## Polar metabolites in stomach contents of untreated C57BL/6 mice

Luminal contents were taken from the stomach of C57BL/6 mice that received plain drinking water (vehicle) for 24 hours. They were the controls in a study of how the oral antibiotic amoxicillin changes metabolites along the gut. The extracts were profiled by untargeted reversed-phase LC-MS/MS in positive ion mode, an early-eluting method that captures mostly polar compounds such as amino acids, peptides, nucleotides and short-chain acylcarnitines.

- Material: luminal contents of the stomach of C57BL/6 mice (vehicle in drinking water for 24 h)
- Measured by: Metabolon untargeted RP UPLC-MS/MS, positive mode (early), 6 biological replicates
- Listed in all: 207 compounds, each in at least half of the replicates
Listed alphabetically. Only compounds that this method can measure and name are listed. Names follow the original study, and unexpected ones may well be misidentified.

1-Methyl-4-imidazoleacetic acid; 1-Methyl-5-imidazoleacetic acid; 1-Methyladenine: seen in 5 of 6; 1-Methylhistamine; 1-Methylhistidine: seen in 4 of 6; 1-Methylnicotinamide; 1-Ribosylimidazoleacetic acid (tentative): seen in 3 of 6; 2'-CMP or 3'-CMP: seen in 5 of 6.
2'-O-Methylcytidine; 2,8-Quinolinediol; 2-Aminophenol; 2-Hydroxyglutaric acid; 2-Hydroxyquinoline; 2-Oxoarginine (tentative); 3-Amino-2-piperidone; 3-Aminoisobutyric acid.
3-Hydroxyisovalerylcarnitine; 3-Methylhistidine: seen in 4 of 6; 3-Ureidopropionic acid; 4-Guanidinobutanoic acid; 4-Methyl-5-thiazoleethanol; 5'-Methylthioadenosine; 5-Aminovaleric acid; 5-Hydroxyindoleacetic acid: seen in 5 of 6.
5-Hydroxylysine; 5-Methyl-2'-deoxycytidine; 5-Methylcytosine; 6-Hydroxydaidzein; 7-Methylguanine; Adenine; Adenosine; ADMA or SDMA.
Agmatine; Ala-Leu-Ala; Alanine; Alanylhistidine; Alanylleucine; Alanyllysine; Alanylproline; alpha-Glutamylglutamic acid.
AMP; Anserine; Anthranilic acid; Arginine; Argininic acid (tentative); Aspartic acid; beta-Alanine; Betaine.
Betonicine; Butyrylputrescine or Isobutyrylputrescine: seen in 4 of 6; Cadaverine: seen in 4 of 6; CAR 2:0; CAR 3:0; CAR 3:0;DC: seen in 3 of 6; CAR 4:0; CAR 4:0;OH.
CAR 5:0: seen in 5 of 6; CAR 5:0;DC: seen in 3 of 6; CAR 6:0; Carboxyethyl-GABA; Carboxymethylproline; Carnitine; Choline; cis-Urocanic acid.
Citrulline; CMP; Creatine; Creatinine; Cyclo(His-Pro); Cystathionine: seen in 4 of 6; Cysteine-glutathione disulfide: seen in 5 of 6; Cysteinylglycine.
Cysteinylglycine disulfide (tentative); Cytosine; Deoxyadenosine: seen in 4 of 6; Deoxycarnitine; dGMP: seen in 5 of 6; Diacetylchitobiose; Diaminopimelic acid; Dihydrobiopterin: seen in 4 of 6.
Dimethylglycine; Dipicolinic acid; Ectoine; Ergothioneine; Formiminoglutamic acid; Galactosylhydroxylysine: seen in 5 of 6; gamma-Glutamylphenylalanine; Glutamic acid.
Glutamic acid 5-methyl ester; Glutaminylleucine: seen in 5 of 6; Glutathione; Glycerol 3-phosphate; Glycerophosphocholine; Glycerophosphoethanolamine; Glycerophosphoglycerol; Glycerophosphoinositol (tentative).
Glycylleucine; Glycylproline; GMP; Guanidoacetic acid; Guanine; Hercynine (tentative); Histamine; Homocitrulline.
Homostachydrine (tentative); Hydroxymethylpyrimidine; Hydroxytrimethyllysine (tentative): seen in 3 of 6; Hypotaurine; Imidazoleacetic acid; Imidazolelactic acid; Imidazolepropionic acid; Inosine.
Isoleucine; Kynurenine; Leucine; Leucylalanine; Leucylglutamine (tentative); Leucylglycine; Lys-Leu; Lysine.
Lysylalanine; Methionine; Methionine sulfone; Methionine sulfoxide; Methylguanidine; Methylphosphate; N,N-Dimethyl-Pro-Pro: seen in 5 of 6; N,N-Dimethylalanine: seen in 4 of 6.
N-Acetyl-1-methylhistidine (tentative): seen in 3 of 6; N-Acetylarginine; N-Acetylasparagine; N-Acetylcadaverine; N-Acetylcitrulline: seen in 4 of 6; N-Acetylcysteine; N-Acetylglutamic acid; N-Acetylhistamine.
N-Acetylhistidine; N-Acetylisoputreanine; N-Acetylmethionine sulfoxide; N-Acetylneuraminic acid; N-Acetylproline: seen in 5 of 6; N-Acetylputrescine; N-Acetylserine; N-alpha-Acetylornithine.
N-Carbamoylputrescine: seen in 3 of 6; N-Methyl-GABA; N-Methylalanine; N-Methylproline; N-Monomethylarginine: seen in 5 of 6; N1,N10-Dicoumaroylspermidine; N1,N8-Diacetylspermidine (tentative): seen in 3 of 6; N1-Acetylspermidine.
N1-Methyl-2-pyridone-5-carboxamide; N1-Methyl-4-pyridone-3-carboxamide; N6,N6,N6-Trimethyllysine; N6-Methyllysine; NAD+; Nicotinamide; Nicotinamide N-oxide: seen in 4 of 6; Nicotinamide riboside.
Nicotinic acid; Nicotinic acid mononucleotide: seen in 3 of 6; NMN; o-Tyrosine; Ornithine; Pantothenic acid; Phe-Ala; Phe-Gly.
Phenethylamine; Phenylalanine; Phosphate; Phosphocholine; Phosphoethanolamine; Picolinic acid: seen in 5 of 6; Pipecolic acid: seen in 5 of 6; Piperidine.
Prolylproline; Putrescine: seen in 3 of 6; Pyridoxamine; Pyridoxine; Pyrraline; Quinolinic acid: seen in 4 of 6; Riboflavin; S-Methylcysteine.
Sarcosine: seen in 5 of 6; Serotonin; Spermidine; Stachydrine; Succinylcarnitine: seen in 5 of 6; Taurine; Thiamine; Threonylphenylalanine.
trans-4-Hydroxyproline; Trigonelline; Trimethylamine N-oxide; Tryptophan; Tryptophylglycine; Tyramine; Tyrosine; UMP.
Uracil; Urea; Urocanic acid; Valylglutamine; Valylleucine; Xanthine; Xanthurenic acid.

Besides amino acids, dipeptides and nucleotides, the stomach contents hold many diet-derived plant compounds, such as stachydrine, betonicine, trigonelline and the isoflavone metabolite 6-hydroxydaidzein.